## Whole-saliva proteins at day 35 versus baseline in a human experimental gingivitis study

Whole unstimulated saliva from the same healthy adults was compared between the baseline visit and a follow-up visit on day 35 of an experimental gingivitis study. In this model oral hygiene is withheld so that dental plaque accumulates and the gums become inflamed, and hygiene is later resumed. Proteins were quantified by label-free mass spectrometry.

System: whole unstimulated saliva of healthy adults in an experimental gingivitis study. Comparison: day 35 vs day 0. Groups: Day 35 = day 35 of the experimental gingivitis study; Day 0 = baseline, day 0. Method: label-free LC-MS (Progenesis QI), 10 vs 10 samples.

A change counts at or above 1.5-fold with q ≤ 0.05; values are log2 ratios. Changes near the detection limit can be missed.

Of 825 proteins compared, none was higher and 4 lower in “Day 35” than in “Day 0”.

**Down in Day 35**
symbol,description,log2_ratio
IGKV2D-28,Immunoglobulin kappa variable 2D-28,-1.8
IGKV2D-40,Immunoglobulin kappa variable 2D-40,-1.8
MUC16,Mucin-16,-1.8
TMSB10,Thymosin beta-10,-1.4

The proteins that pass the test are all lower at day 35: two immunoglobulin kappa variable segments, mucin-16 and thymosin beta-10. The decrease is already visible at day 21, so it is not confined to the follow-up visit.